## Proteins in E8-conditioned medium from human Man-13 embryonic stem cells (rows 1–329 of 2309)

Human Man-13 embryonic stem cells were grown on vitronectin in Essential 8 (E8), a defined medium that keeps them pluripotent. Its growth factors FGF2 and TGF-beta drive self-renewal, and it also contains insulin and transferrin. After 48 hours, the medium the cells had conditioned was collected, cleared of cells and debris, concentrated and analysed by label-free mass spectrometry.

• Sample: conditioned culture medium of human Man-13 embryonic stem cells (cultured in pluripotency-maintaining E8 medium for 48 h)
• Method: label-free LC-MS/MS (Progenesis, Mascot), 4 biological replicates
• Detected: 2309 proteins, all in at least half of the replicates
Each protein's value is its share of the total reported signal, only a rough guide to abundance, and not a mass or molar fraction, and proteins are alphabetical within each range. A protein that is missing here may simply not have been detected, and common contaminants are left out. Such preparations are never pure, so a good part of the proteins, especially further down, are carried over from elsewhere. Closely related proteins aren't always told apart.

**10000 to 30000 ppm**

| Id | Protein id | Protein name | Known location |
| --- | --- | --- | --- |
| ACTB | P60709 | Actin, cytoplasmic 1 | cytoplasm and cytoskeleton |
| ENO1 | A0A024R4F1 | Enolase 1, (Alpha), isoform CRA_a |  |
| FSTL1 | Q12841 | Follistatin-related protein 1 | secreted |
| GAPDH | P04406 | Glyceraldehyde-3-phosphate dehydrogenase | cytoplasm and cytosol |
| GLG1 | Q92896 | Golgi apparatus protein 1 | Golgi and cytoplasm |
| H7BXF3 | H7BXF3 | cDNA, FLJ96718, highly similar to Homo sapiens splicing factor, arginine/serine-rich 10 (transformer 2 homolog, Drosophila) (SFRS10), mRNA |  |
| IGFBP2 | P18065 | Insulin-like growth factor-binding protein 2 | secreted |
| PPIA/PPIAL4C | P62937 | Peptidyl-prolyl cis-trans isomerase A | cytoplasm and secreted |
| SFRP2 | Q96HF1 | Secreted frizzled-related protein 2 | secreted |
| SPARC | P09486 | SPARC | secreted and extracellular space |

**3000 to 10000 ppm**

| Gene | Protein id | Description | Known location |
| --- | --- | --- | --- |
| ALDOA | P04075 | Fructose-bisphosphate aldolase A | cytoplasm and myofibril |
| APOE | A0A0S2Z3D5 | Apolipoprotein E isoform 1 |  |
| APP | P05067 | Amyloid-beta precursor protein | cell membrane and membrane |
| B1AHL2 | B1AHL2 | Fibulin-1 |  |
| CDH1 | A0A0E3XJU3 | E-cadherin 1 |  |
| CLU | P10909 | Clusterin | secreted and cytoplasm |
| COL18A1 | P39060 | Collagen alpha-1(XVIII) chain | secreted and extracellular space |
| COPS3 | Q9UNS2 | COP9 signalosome complex subunit 3 | cytoplasm and nucleus |
| CSPG2 | Q86W61 | Chondroitin sulfate proteoglycan 2 (Versican), isoform CRA_c |  |
| DAG1 | C9J196 | Dystroglycan 1 (Dystrophin-associated glycoprotein 1), isoform CRA_a |  |
| DSG2 | Q14126 | Desmoglein-2 | cell membrane and cell junction |
| FABP5 | Q01469 | Fatty acid-binding protein 5 | cytoplasm and nucleus |
| GSTP1 | P09211 | Glutathione S-transferase P | cytoplasm and mitochondrion |
| HSP90AA1/HSP90AA4P/XPNPEP3 | P07900 | Heat shock protein HSP 90-alpha | nucleus and cytoplasm |
| HSP90AB2P/HSP90AB3P | Q58FF8 | Putative heat shock protein HSP 90-beta 2 | cytoplasm |
| HSPA8 | P11142 | Heat shock cognate 71 kDa protein | cytoplasm and melanosome |
| IGFBP4 | A0A024R1U8 | Insulin-like growth factor binding protein 4, isoform CRA_a |  |
| LDHB | P07195 | L-lactate dehydrogenase B chain | cytoplasm and mitochondrion |
| LGALS3BP | Q08380 | Galectin-3-binding protein | secreted and extracellular space |
| LMAN2 | Q12907 | Vesicular integral-membrane protein VIP36 | endoplasmic reticulum and Golgi |
| MAN2B2 | Q4VC00 | Alpha-mannosidase |  |
| MMP2 | H3BR66 | Matrix metallopeptidase 2 (Gelatinase A, 72kDa gelatinase, 72kDa type IV collagenase), isoform CRA_a |  |
| NCL | H7BY16 | Nucleolin, isoform CRA_b |  |
| NEO1 | Q92859 | Neogenin | cell membrane |
| PEBP1 | P30086 | Phosphatidylethanolamine-binding protein 1 | cytoplasm |
| PFN1 | P07737 | Profilin-1 | cytoplasm and cytoskeleton |
| PPP1R12A | O14974 | Protein phosphatase 1 regulatory subunit 12A | cytoplasm and cytoskeleton |
| PRDX1/PRDX4 | Q06830 | Peroxiredoxin-1 | cytoplasm and melanosome |
| PREP | P48147 | Prolyl endopeptidase | cytoplasm |
| PTPRZ1 | P23471 | Receptor-type tyrosine-protein phosphatase zeta | cell membrane and secreted |
| PXDN | Q92626 | Peroxidasin homolog | secreted and extracellular space |
| Q2VIK8 | Q2VIK8 | RcNSEP1 |  |
| RARRES2 | A0A090N7U9 | Retinoic acid receptor responder (Tazarotene induced) 2 |  |
| RPL27 | A0A024R1V4 | 60S ribosomal protein L27 |  |
| RRM2B | H0YAV1 | Ribonucleoside-diphosphate reductase subunit M2 B |  |
| SCG3 | Q8WXD2 | Secretogranin-3 | cytoplasmic vesicle and secretory vesicle |
| SEC23A | Q15436 | Protein transport protein Sec23A | cytoplasmic vesicle and copii-coated vesicle membrane |
| SET/SETSIP | Q01105 | Protein SET | cytoplasm and cytosol |
| TKT | P29401 | Transketolase |  |
| TPI1 | P60174 | Triosephosphate isomerase | cytoplasm |
| UBA52 | P62987 | Ubiquitin-ribosomal protein eL40 fusion protein | cytoplasm and nucleus |
| UCHL1 | P09936 | Ubiquitin carboxyl-terminal hydrolase isozyme L1 | cytoplasm and endoplasmic reticulum |
| VCL | A0A096LPE1 | Vinculin, isoform CRA_c |  |
| YWHAE | P62258 | 14-3-3 protein epsilon | nucleus and cytoplasm |
| YWHAZ | D0PNI1 | Epididymis luminal protein 4 |  |

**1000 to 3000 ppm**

| Gene | Protein id | Protein name | Known location |
| --- | --- | --- | --- |
| ACAT2 | Q9BWD1 | Acetyl-CoA acetyltransferase, cytosolic | cytoplasm and cytosol |
| ACTN1 | P12814 | Alpha-actinin-1 | cytoplasm and cytoskeleton |
| ANP32CP | O43423 | Putative uncharacterized protein ANP32CP |  |
| ATP5F1B | P06576 | ATP synthase F(1) complex subunit beta, mitochondrial | mitochondrion |
| B2M | P61769 | Beta-2-microglobulin | secreted and cell surface |
| B2R514 | B2R514 | cDNA, FLJ92300, Homo sapiens COP9 subunit 6 (MOV34 homolog, 34 kD) (COPS6), mRNA |  |
| B2RAM6 | B2RAM6 | Kinesin-like protein |  |
| B3KS62 | B3KS62 | cDNA FLJ35573 fis, clone SPLEN2005927, highly similar to Tripartite motif-containing protein 4 |  |
| B3KTN5 | B3KTN5 | cDNA FLJ38538 fis, clone HCHON2001407, highly similar to LanC-like protein 2 |  |
| BSG | A0A087X2B5 | Basigin |  |
| CALU | O43852 | Calumenin | endoplasmic reticulum and Golgi |
| CDH2 | C9J126 | Cadherin 2, type 1, N-cadherin (Neuronal), isoform CRA_b |  |
| CHGA | P10645 | Chromogranin-A | secreted and cytoplasmic vesicle |
| CHORDC1 | E9PHZ2 | Cysteine and histidine-rich domain (CHORD)-containing 1, isoform CRA_c |  |
| CLDN7 | I3L3X1 | Claudin |  |
| CLIC1 | O00299 | Chloride intracellular channel protein 1 | nucleus and cytoplasm |
| CLIC4/CLIC2 | Q9Y696 | Chloride intracellular channel protein 4 | cytoplasm and cytoskeleton |
| CLSTN1 | O94985 | Calsyntenin-1 | postsynaptic cell membrane and endoplasmic reticulum |
| CNDP2 | Q96KP4 | Cytosolic non-specific dipeptidase | cytoplasm |
| COL1A1 | P02452 | Collagen alpha-1(I) chain | secreted and extracellular space |
| COL1A2 | A0A0S2Z3K0 | Collagen alpha-2(I) chain |  |
| COL4A2 | A0A024RDW8 | Collagen, type IV, alpha 2, isoform CRA_a |  |
| COL6A1 | A0A087X0S5 | Collagen alpha-1(VI) chain |  |
| CTSL2 | B2R717 | Cathepsin L2, isoform CRA_a |  |
| CUTA | O60888 | Protein CutA |  |
| DKFZp686K06110 | Q6MZK8 | PG-M |  |
| EEF1A1/EEF1A2/EEF1A1P5 | P68104 | Elongation factor 1-alpha 1 | cytoplasm and nucleus |
| EEF1G | P26641 | Elongation factor 1-gamma |  |
| EEF2 | P13639 | Elongation factor 2 | cytoplasm and nucleus |
| F8VP89 | F8VP89 | cDNA FLJ59206, highly similar to Eukaryotic translation initiation factor 4B |  |
| FASN | A0A0U1RQF0 | Fatty acid synthase |  |
| FBLN1 | P23142 | Fibulin-1 | secreted and extracellular space |
| FLNA | Q60FE5 | Filamin A |  |
| FN1 | P02751 | Fibronectin | secreted and extracellular space |
| GDI2 | P50395 | Rab GDP dissociation inhibitor beta | cytoplasm and membrane |
| GPC4 | O75487 | Glypican-4 | cell membrane and secreted |
| GPI | A0A0J9YX90 | Glucose-6-phosphate isomerase |  |
| HIST1H4J | B2R4R0 | Histone H4 |  |
| HMGB1P1 | B2RPK0 | High mobility group protein B1-like 1 | nucleus and chromosome |
| HNRNPA1/HNRNPA1L2 | P09651 | Heterogeneous nuclear ribonucleoprotein A1 | nucleus and cytoplasm |
| HNRNPA2B1 | P22626 | Heterogeneous nuclear ribonucleoproteins A2/B1 | nucleus and nucleoplasm |
| HNRNPAB | Q99729 | Heterogeneous nuclear ribonucleoprotein A/B | nucleus and cytoplasm |
| HNRNPD | Q14103 | Heterogeneous nuclear ribonucleoprotein D0 | nucleus and cytoplasm |
| IDH1 | O75874 | Isocitrate dehydrogenase [NADP] cytoplasmic | cytoplasm and cytosol |
| IFT172 | Q9UG01 | Intraflagellar transport protein 172 homolog | cell projection and cilium |
| IGFBPL1 | Q8WX77 | Insulin-like growth factor-binding protein-like 1 | secreted |
| K4ENJ5 | K4ENJ5 | Beta actin |  |
| LAMA1 | P25391 | Laminin subunit alpha-1 | secreted and extracellular space |
| LDHA/LDHAL6A | P00338 | L-lactate dehydrogenase A chain | cytoplasm |
| MAGI1 | H7C535 | Membrane-associated guanylate kinase, WW and PDZ domain-containing protein 1 |  |
| MDH1 | P40925 | Malate dehydrogenase, cytoplasmic | cytoplasm and cytosol |
| MDK | P21741 | Midkine | secreted |
| MFAP2 | A0A024RA94 | Microfibrillar-associated protein 2, isoform CRA_d |  |
| MIF | P14174 | Macrophage migration inhibitory factor | secreted and cytoplasm |
| MYH10 | P35580 | Myosin-10 | cell projection and lamellipodium |
| NANS | Q9NR45 | N-acetylneuraminate-9-phosphate synthase |  |
| NAP1L1 | B7Z4K9 | Nucleosome assembly protein 1-like 1, isoform CRA_a |  |
| NASP | P49321 | Nuclear autoantigenic sperm protein | cytoplasm and nucleus |
| NEDD8-MDP1 | E9PL57 | Protein NEDD8-MDP1 |  |
| NES | P48681 | Nestin |  |
| NIPBL | Q6KC79 | Nipped-B-like protein | nucleus and chromosome |
| NME2P1/NME2 | O60361 | Putative nucleoside diphosphate kinase |  |
| NPC2 | H0YIZ1 | Epididymal secretory protein E1 |  |
| NPM1 | A4ZU86 | Nucleophosmin isoform 2 |  |
| NTS | P30990 | Neurotensin/neuromedin N | secreted and cytoplasmic vesicle |
| PARK7 | Q99497 | Parkinson disease protein 7 | cell membrane and cytoplasm |
| PGAM1/PGAM2/PGAM4 | P18669 | Phosphoglycerate mutase 1 |  |
| PGK1 | P00558 | Phosphoglycerate kinase 1 | cytoplasm and cytosol |
| PKM | P14618 | Pyruvate kinase PKM | cytoplasm and nucleus |
| PLTP | P55058 | Phospholipid transfer protein | secreted and nucleus |
| PODXL | O00592 | Podocalyxin | apical cell membrane and cell projection |
| PPIB | P23284 | Peptidyl-prolyl cis-trans isomerase B | virion and endoplasmic reticulum |
| PRDX6 | P30041 | Peroxiredoxin-6 | cytoplasm and lysosome |
| PSAT1 | A9LS35 | Phosphoserine aminotransferase |  |
| PSMC1 | P62191 | 26S proteasome regulatory subunit 4 | cytoplasm and nucleus |
| Q6ZRU0 | Q6ZRU0 | cDNA FLJ46111 fis, clone TESTI2034913, moderately similar to Keratin, type II cytoskeletal 8 |  |
| QSOX1 | O00391 | Sulfhydryl oxidase 1 | Golgi and secreted |
| RAB8A | P61006 | Ras-related protein Rab-8A | cell membrane and Golgi |
| RACK1 | P63244 | Small ribosomal subunit protein RACK1 | cell membrane and cytoplasm |
| RPL10A | Q1JQ76 | Ribosomal protein |  |
| RPL12 | P30050 | Large ribosomal subunit protein uL11 | cytoplasm |
| RPLP1 | P05386 | Large ribosomal subunit protein P1 |  |
| RPS4Y2 | Q8TD47 | Small ribosomal subunit protein eS4, Y isoform 2 |  |
| SEMA6A | H0Y8V9 | Semaphorin-6A |  |
| SEMA6B | Q9H3T3 | Semaphorin-6B | cell membrane |
| SEPT9 | A2VCQ5 | Septin 9, isoform CRA_a |  |
| SERPINF1 | P36955 | Pigment epithelium-derived factor | secreted and melanosome |
| SERPING1 | P05155 | Plasma protease C1 inhibitor | secreted |
| SFRP1 | Q8N474 | Secreted frizzled-related protein 1 | secreted |
| SLC25A6 | P12236 | ADP/ATP translocase 3 | mitochondrion and membrane |
| SOD1 | P00441 | Superoxide dismutase [Cu-Zn] | cytoplasm and nucleus |
| SPP1 | C4B6Q2 | Secreted phosphoprotein 1 (Osteopontin, bone sialoprotein I, early T-lymphocyte activation 1), isoform CRA_b |  |
| SPTBN2 | O15020 | Spectrin beta chain, non-erythrocytic 2 | cytoplasm and cytoskeleton |
| SSRP1 | A0A0U1RRK2 | Structure specific recognition protein 1, isoform CRA_a |  |
| STC2 | O76061 | Stanniocalcin-2 | secreted |
| TAGLN | Q01995 | Transgelin | cytoplasm |
| TIMM13 | Q9Y5L4 | Mitochondrial import inner membrane translocase subunit Tim13 | mitochondrion |
| TIMP1 | P01033 | Metalloproteinase inhibitor 1 | secreted |
| TIMP2 | B4DFW2 | TIMP metallopeptidase inhibitor 2, isoform CRA_b |  |
| TPT1 | Q56UQ5 | TPT1-like protein |  |
| TXN | P10599 | Thioredoxin | nucleus and cytoplasm |
| UBE2I | P63279 | SUMO-conjugating enzyme UBC9 | nucleus and cytoplasm |
| UBE2L3 | I1SRC5 | Ubiquitin-conjugating enzyme E2L 3, isoform CRA_a |  |
| UGP2 | A0A087WYS1 | UTP--glucose-1-phosphate uridylyltransferase |  |
| VCP | P55072 | Transitional endoplasmic reticulum ATPase | cytoplasm and cytosol |
| VIL2 | Q9UJU1 | Cytovillin 2 |  |
| VLDLR | P98155 | Very low-density lipoprotein receptor | cell membrane and membrane |
| WFDC2 | Q14508 | WAP four-disulfide core domain protein 2 | secreted |
| YWHAB | P31946 | 14-3-3 protein beta/alpha | cytoplasm and melanosome |
| YWHAG | P61981 | 14-3-3 protein gamma | cytoplasm and cytosol |
| YWHAH | Q04917 | 14-3-3 protein eta |  |
| YWHAQ | P27348 | 14-3-3 protein theta | cytoplasm |
| ZFHX3 | Q15911 | Zinc finger homeobox protein 3 | nucleus and cytoplasm |

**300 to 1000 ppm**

| Gene | Accession | Description | Known location |
| --- | --- | --- | --- |
| ACIN1 | Q9UKV3 | Apoptotic chromatin condensation inducer in the nucleus | nucleus and nucleoplasm |
| ACTBL2 | Q562R1 | Beta-actin-like protein 2 | cytoplasm and cytoskeleton |
| ACTN4 | F5GXS2 | Actinin alpha 4 isoform 1 |  |
| ADAMTS3 | O15072 | A disintegrin and metalloproteinase with thrombospondin motifs 3 | secreted and extracellular space |
| ADD1 | Q96D30 | ADD1 protein |  |
| ADH5 | P11766 | Alcohol dehydrogenase class-3 | cytoplasm |
| ADSL | A0A096LNY4 | Adenylosuccinate lyase |  |
| ADSS1 | Q8N142 | Adenylosuccinate synthetase isozyme 1 | cytoplasm |
| AHCY | P23526 | Adenosylhomocysteinase | cytoplasm and melanosome |
| ANP32B | Q92688 | Acidic leucine-rich nuclear phosphoprotein 32 family member B | nucleus and cytoplasm |
| ANXA5 | P08758 | Annexin A5 |  |
| APEX1 | P27695 | DNA repair nuclease/redox regulator APEX1 | nucleus and nucleolus |
| APLP2 | E9PQS3 | Amyloid beta (A4)-like protein 2, isoform CRA_a |  |
| ARCN1 | B0YIW5 | Archain 1, isoform CRA_b |  |
| ARHGDIA | P52565 | Rho GDP-dissociation inhibitor 1 | cytoplasm |
| ATP12A | P54707 | Potassium-transporting ATPase alpha chain 2 | apical cell membrane |
| ATP6AP1 | Q15904 | V-type proton ATPase subunit S1 | endoplasmic reticulum and cytoplasmic vesicle |
| ATP6V1A | P38606 | V-type proton ATPase catalytic subunit A | cytoplasm and cytosol |
| B2RAP9 | B2RAP9 | cDNA, FLJ95044, highly similar to Homo sapiens interleukin-1 receptor-associated kinase 4 (IRAK4), mRNA |  |
| B3GNT6 | B4DEN5 | UDP-GlcNAc:betaGal beta-1,3-N-acetylglucosaminyltransferase 6, isoform CRA_a |  |
| B3KNN7 | B3KNN7 | cDNA FLJ30049 fis, clone ADRGL1000033, highly similar to 26S proteasome non-ATPase regulatory subunit 3 |  |
| B3KQT9 | B3KQT9 | Protein disulfide-isomerase |  |
| B4DPP0 | B4DPP0 | cDNA FLJ51032, highly similar to CD9 antigen |  |
| CALM1 | G3V226 | Calmodulin |  |
| CALR | P27797 | Calreticulin | endoplasmic reticulum and cytoplasm |
| CCT2 | P78371 | T-complex protein 1 subunit beta | cytoplasm |
| CCT3 | P49368 | T-complex protein 1 subunit gamma | cytoplasm |
| CD81 | A0A024RCB7 | Tetraspanin |  |
| CDH3 | P22223 | Cadherin-3 | cell membrane |
| CFL1 | P23528 | Cofilin-1 | nucleus and cytoplasm |
| CHD3 | Q12873 | Chromodomain-helicase-DNA-binding protein 3 | nucleus and pml body |
| CHD5 | Q8TDI0 | Chromodomain-helicase-DNA-binding protein 5 | nucleus and chromosome |
| CHRDL1 | Q9BU40 | Chordin-like protein 1 | secreted |
| CKB | P12277 | Creatine kinase B-type | cytoplasm and cytosol |
| CLDN6 | P56747 | Claudin-6 | cell junction and tight junction |
| COL11A1 | P12107 | Collagen alpha-1(XI) chain | secreted and extracellular space |
| COTL1 | Q14019 | Coactosin-like protein | cytoplasm and cytoskeleton |
| CRIPTO3 | P51864 | Protein CRIPTO3 | cell membrane |
| CSRP2 | F8VW96 | Cysteine and glycine-rich protein 2 |  |
| CTSZ | Q9UBR2 | Cathepsin Z | lysosome |
| CXCL12 | P48061 | Stromal cell-derived factor 1 | secreted |
| DPP3 | Q9NY33 | Dipeptidyl peptidase 3 | cytoplasm and cytosol |
| DPYSL2 | Q16555 | Dihydropyrimidinase-related protein 2 | cytoplasm and cytosol |
| DPYSL3 | Q6DEN2 | DPYSL3 protein |  |
| DRAXIN | Q8NBI3 | Draxin | secreted |
| DSC2 | Q02487 | Desmocollin-2 | cell membrane and cell junction |
| DUT | A0A0C4DGL3 | DUTP pyrophosphatase, isoform CRA_c |  |
| DYNC1H1 | Q14204 | Cytoplasmic dynein 1 heavy chain 1 | cytoplasm and cytoskeleton |
| ECPAS | Q5VYK3 | Proteasome adapter and scaffold protein ECM29 | endoplasmic reticulum and endosome |
| EEF1B2 | A4D1M6 | Eukaryotic translation elongation factor 1 beta 2, isoform CRA_a |  |
| EFEMP1 | A0A0S2Z4F1 | EGF containing fibulin-like extracellular matrix protein 1 isoform 1 |  |
| EIF5A/EIF5A2/EIF5AL1 | P63241 | Eukaryotic translation initiation factor 5A-1 | cytoplasm and nucleus |
| EPRS1 | P07814 | Bifunctional glutamate/proline--tRNA ligase | cytoplasm and cytosol |
| EPS15L1 | M0R165 | Epidermal growth factor receptor substrate 15-like 1 |  |
| ERH | A0A024R6D4 | Enhancer of rudimentary homolog |  |
| EXTL2 | Q9UBQ6 | Exostosin-like 2 | endoplasmic reticulum and secreted |
| F11R | Q9Y624 | Junctional adhesion molecule A | cell junction and tight junction |
| FABP5P3 | A8MUU1 | Putative fatty acid-binding protein 5-like protein 3 |  |
| FAM3C | Q92520 | Protein FAM3C | secreted and cytoplasmic vesicle |
| FBN2 | D6RJI3 | Fibrillin-2 |  |
| FKBP3 | Q00688 | Peptidyl-prolyl cis-trans isomerase FKBP3 | nucleus |
| FKBP4 | Q02790 | Peptidyl-prolyl cis-trans isomerase FKBP4 | cytoplasm and cytosol |
| FLNB | O75369 | Filamin-B | cytoplasm and cell cortex |
| FLT1 | P17948 | Vascular endothelial growth factor receptor 1 | cell membrane and endosome |
| FSCN1 | Q16658 | Fascin | cytoplasm and cytosol |
| GALNT7 | Q86SF2 | N-acetylgalactosaminyltransferase 7 | Golgi |
| GLO1 | Q04760 | Lactoylglutathione lyase |  |
| GOLM1 | Q8NBJ4 | Golgi membrane protein 1 | Golgi |
| hCG_2039566 | A0A0U1RR32 | Histone H2A |  |
| HEL-S-2 | A0A0K0K1J1 | Cystatin |  |
| HEL-S-43 | V9HWH9 | Protein S100 |  |
| HMGB3 | O15347 | High mobility group protein B3 | nucleus and chromosome |
| HSPA5 | B4DEF7 | 78 kDa glucose-regulated protein |  |
| HSPD1 | A0A0S2Z415 | Heat shock 60kDa protein 1 (Chaperonin), isoform CRA_a |  |
| IGF2BP1/IGF2BP2 | Q9NZI8 | Insulin-like growth factor 2 mRNA-binding protein 1 | nucleus and cytoplasm |
| ILF2 | Q12905 | Interleukin enhancer-binding factor 2 | nucleus and nucleolus |
| KIF23 | H7BYN4 | Kinesin-like protein |  |
| KRT19 | P08727 | Keratin, type I cytoskeletal 19 |  |
| LAMC1 | Q6NVY8 | Laminin, gamma 1 (Formerly LAMB2), isoform CRA_a |  |
| LFNG | Q8NES3 | Beta-1,3-N-acetylglucosaminyltransferase lunatic fringe | Golgi |
| LOXL2 | Q9Y4K0 | Lysyl oxidase homolog 2 | secreted and extracellular space |
| LTA4H | P09960 | Leukotriene A-4 hydrolase | cytoplasm |
| LTBP1 | Q14766 | Latent-transforming growth factor beta-binding protein 1 | secreted and extracellular space |
| MAPRE1 | Q15691 | Microtubule-associated protein RP/EB family member 1 | cytoplasm and cytoskeleton |
| MFGE8 | B3KTQ2 | Milk fat globule-EGF factor 8 protein, isoform CRA_a |  |
| MSH2 | P43246 | DNA mismatch repair protein Msh2 | nucleus and chromosome |
| MSN | P26038 | Moesin | cell membrane and cytoplasm |
| MYH9 | Q5BKV1 | Myosin, heavy polypeptide 9, non-muscle, isoform CRA_a |  |
| MYL9 | P24844 | Myosin regulatory light polypeptide 9 | cytoplasm and cytoskeleton |
| NHERF1 | O14745 | Na(+)/H(+) exchange regulatory cofactor NHE-RF1 | cytoplasm and apical cell membrane |
| NUCB1 | Q02818 | Nucleobindin-1 | Golgi and cytoplasm |
| NUDC | Q9Y266 | Nuclear migration protein nudC | cytoplasm and cytoskeleton |
| NUDCD1 | Q96RS6 | NudC domain-containing protein 1 | cytoplasm and nucleus |
| NUTF2 | H3BRV9 | Nuclear transport factor 2, isoform CRA_a |  |
| OCLN | A0A0G2JMZ8 | Occludin |  |
| OLFML3 | M1LAK4 | Olfactomedin-like 3, isoform CRA_b |  |
| PAAF1 | H0YGB1 | Proteasomal ATPase-associated factor 1 |  |
| PARP1 | Q05D33 | PARP1 protein |  |
| PCBP1 | Q15365 | Poly(rC)-binding protein 1 | nucleus and cytoplasm |
| PCDH1 | Q08174 | Protocadherin-1 | cell junction and cell membrane |
| PCDHA9 | Q9Y5H5 | Protocadherin alpha-9 | cell membrane |
| PCNA | P12004 | Proliferating cell nuclear antigen | nucleus |
| PCOLCE | Q15113 | Procollagen C-endopeptidase enhancer 1 | secreted |
| PCSK9 | Q8NBP7 | Proprotein convertase subtilisin/kexin type 9 | cytoplasm and secreted |
| PFAS | O15067 | Phosphoribosylformylglycinamidine synthase | cytoplasm |
| PGD | P52209 | 6-phosphogluconate dehydrogenase, decarboxylating | cytoplasm |
| PPM1E | Q8WY54 | Protein phosphatase 1E | nucleus and cytoplasm |
| PRC1 | H0YL53 | Protein regulator of cytokinesis 1, isoform CRA_e |  |
| PRDX2 | P32119 | Peroxiredoxin-2 | cytoplasm |
| PRKDC | P78527 | DNA-dependent protein kinase catalytic subunit | nucleus and nucleolus |
| PRMT1 | Q99873 | Protein arginine N-methyltransferase 1 | nucleus and nucleoplasm |
| PRPH | F8W835 | Peripherin |  |
| PRSS8 | Q16651 | Prostasin | cell membrane and secreted |
| PSMA1 | P25786 | Proteasome subunit alpha type-1 | cytoplasm and nucleus |
| PSMA2 | A0A024RA52 | Proteasome subunit alpha type |  |
| PSMA4 | H0YLC2 | Proteasome subunit alpha type |  |
| PSMA6 | G3V295 | Proteasome subunit alpha type |  |
| PSMB1 | P20618 | Proteasome subunit beta type-1 | cytoplasm and nucleus |
| PSMB6 | P28072 | Proteasome subunit beta type-6 | cytoplasm and nucleus |
| PTBP3 | O95758 | Polypyrimidine tract-binding protein 3 |  |
| QARS | A0A0U1RQT0 | Glutamine--tRNA ligase |  |
| RACGAP1 | F8VVY0 | Rac GTPase activating protein 1, isoform CRA_a |  |
| RAN | P62826 | GTP-binding nuclear protein Ran | nucleus and cytoplasm |
| RANBP5 | E7EQT5 | RAN binding protein 5, isoform CRA_d |  |
| RCC2 | A0A024RAC5 | Regulator of chromosome condensation 2, isoform CRA_a |  |
| RPL7A | P62424 | Large ribosomal subunit protein eL8 | cytoplasm |
| RPS12 | P25398 | Small ribosomal subunit protein eS12 | cytoplasm and nucleus |
| RPS2 | P15880 | Small ribosomal subunit protein uS5 | cytoplasm and nucleus |
| RPS8 | Q5JR94 | 40S ribosomal protein S8 |  |
| RPSA | A0A0C4DG17 | 40S ribosomal protein SA |  |
| SCOTIN | A0A024R2S8 | Scotin, isoform CRA_a |  |
| SDC1 | P18827 | Syndecan-1 | membrane and secreted |
| SDCBP | B4DHN5 | Syndecan binding protein (Syntenin), isoform CRA_c |  |
| SEMA3A | Q14563 | Semaphorin-3A | secreted |
| SEPTIN10 | Q9P0V9 | Septin-10 | cytoplasm and cytoskeleton |
| SERBP1 | PAIRB_HUMAN | Plasminogen activator inhibitor 1 RNA-binding protein |  |
| SLC3A2 | P08195 | Amino acid transporter heavy chain SLC3A2 | apical cell membrane and cell membrane |
| SMS | P52788 | Spermine synthase |  |
| SPTAN1 | Q13813 | Spectrin alpha chain, non-erythrocytic 1 | cytoplasm and cytoskeleton |
| ST13P5 | Q8NFI4 | Putative protein FAM10A5 | cytoplasm |
| STC1 | P52823 | Stanniocalcin-1 | secreted |
| STIP1 | P31948 | Stress-induced-phosphoprotein 1 | cytoplasm and nucleus |
| SUMO3 | A8MU27 | Small ubiquitin-related modifier 3 |  |
| TAGLN2 | P37802 | Transgelin-2 |  |
| TALDO1 | P37837 | Transaldolase | nucleus and cytoplasm |
| TARDBP | K7EN94 | TAR DNA-binding protein 43 |  |
| TARS1 | P26639 | Threonine--tRNA ligase 1, cytoplasmic | cytoplasm |
| THY1 | B0YJA4 | Thy-1 cell surface antigen, isoform CRA_a |  |
| TNFRSF10D | Q9UBN6 | Tumor necrosis factor receptor superfamily member 10D | membrane |
| TTN | Q8WZ42 | Titin | cytoplasm and nucleus |
| TUBB | P07437 | Tubulin beta chain | cytoplasm and cytoskeleton |
| TUBB2B | Q9BVA1 | Tubulin beta-2B chain | cytoplasm and cytoskeleton |
| TXNDC17 | Q9BRA2 | Thioredoxin domain-containing protein 17 | cytoplasm |
| TXNRD2 | Q9NNW7 | Thioredoxin reductase 2, mitochondrial | mitochondrion |
| UBE2Z | Q9H832 | Ubiquitin-conjugating enzyme E2 Z | cytoplasm and nucleus |
| UBR4 | Q5T4S7 | E3 ubiquitin-protein ligase UBR4 | cytoplasm and cytoskeleton |
| UGDH | O60701 | UDP-glucose 6-dehydrogenase |  |
| VCAN | P13611 | Versican core protein | secreted and extracellular space |
| WDR1 | O75083 | WD repeat-containing protein 1 | cytoplasm and cytoskeleton |
| XRN2 | Q9H0D6 | 5'-3' exoribonuclease 2 | nucleus and nucleolus |
| ZNF638 | Q14966 | Zinc finger protein 638 | nucleus |

Classical secreted proteins rank high, including IGFBP2, SPARC, follistatin-related protein 1, SFRP2, IGFBP4 and MMP2. Abundant cytoplasmic proteins such as GAPDH, actin, enolase and cyclophilin A sit alongside them, as is usual in conditioned medium where some cells release their contents. Neural-type secreted proteins such as secretogranin-3 and PTPRZ1 also appear. Values are each protein's share of the total measured signal, not absolute amounts.